# ha1 (Plasma membrane ATPase) in Triticum aestivum

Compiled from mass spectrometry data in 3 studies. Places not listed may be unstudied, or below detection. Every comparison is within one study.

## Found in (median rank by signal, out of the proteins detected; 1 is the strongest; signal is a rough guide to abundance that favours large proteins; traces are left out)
root  no. 31 of 6100 (1 study)
leaf  no. 140 of 4100 (1 study)
wheat flour  no. 1200 of 1900 (1 study)

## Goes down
leaves of hydroponically grown wheat seedlings (cultivar Leningradskaya 6) | drought (20% PEG-6000, 8 days) vs control | 1.5× (n=3)